Title: NKX2-4 (Homeobox protein Nkx-2.4) in Homo sapiens

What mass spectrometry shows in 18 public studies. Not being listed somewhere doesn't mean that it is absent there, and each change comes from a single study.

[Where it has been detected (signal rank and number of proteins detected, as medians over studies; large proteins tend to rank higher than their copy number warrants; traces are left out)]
- THP-1 cells; no. 3200 of 4800 (1 study)
- T-REx-293 cells; no. 5000 of 8900 (1 study)
- HEK293 cells; no. 4900 of 7900 (6 studies, 4200 to 6900)
- Flp-In T-REx 293 cells; no. 5300 of 8300 (1 study)
- Flp-In 293 cells; no. 5100 of 7700 (1 study)
- D283 Med cells; no. 5700 of 9600 (1 study)
- HEK293T cells; no. 5600 of 8300 (4 studies, 3800 to 6600)

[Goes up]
- cysteine-free medium vs complete medium (24 h) — human HEK293T cells — 1.8× (n=4)

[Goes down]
- vemurafenib (24 h) vs untreated — human A375 melanoma cells — quantified only in untreated (n=3)
- 90 days of differentiation vs undifferentiated stem cells — human neocortex-derived neuroepithelial stem cell cultures — 2.1× (n=3)
- 120 days of differentiation vs undifferentiated stem cells — human neocortex-derived neuroepithelial stem cell cultures — 1.6× (n=2)
- COX6B1 knockout vs wild type — human HEK293 cells — 2× (n=3)
- ATP5F1B knockout vs wild type — human HEK293 cells — 3.5× (n=3)

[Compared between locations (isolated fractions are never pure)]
- nucleus vs cytoplasm in mock-infected cells — Homo sapiens cultured cells — quantified only in mock nucleus (n=4)

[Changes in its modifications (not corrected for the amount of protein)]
- S271 phosphorylation (Q9H2Z4): 10% serum (10 min) vs untreated — human ML-1 cells — 3.9× lower (n=4)